## At5g24970, Protein kinase superfamily protein in Arabidopsis thaliana

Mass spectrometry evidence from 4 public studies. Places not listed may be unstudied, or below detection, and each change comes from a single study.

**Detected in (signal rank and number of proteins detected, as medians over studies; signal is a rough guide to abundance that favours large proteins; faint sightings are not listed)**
seed — #3100 of 7800 (1 study)
root — #4200 of 7100 (2 studies, 3900 to 4400)

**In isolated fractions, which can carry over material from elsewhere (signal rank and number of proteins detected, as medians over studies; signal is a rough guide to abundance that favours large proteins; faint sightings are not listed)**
seed, polysomes — #1200 of 6400 (1 study)

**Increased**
seeds of Arabidopsis thaliana accession Cvi-0; imbibed (48 h) vs after-ripened seeds, monosomal fraction: 12× (n=3)
seeds of Arabidopsis thaliana accession Cvi-0 vs seeds of Arabidopsis thaliana accession Col-0; Cvi-0 vs Col-0, imbibed seeds, monosomal fraction: 18× (n=3)
seeds of Arabidopsis thaliana accession Cvi-0 vs seeds of Arabidopsis thaliana accession Col-0; Cvi-0 vs Col-0, imbibed seeds, polysomal fraction: 3.5× (n=3)

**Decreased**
seeds of Arabidopsis thaliana accession Col-0; imbibed (48 h) vs after-ripened seeds, monosomal fraction: 4.1× (n=3)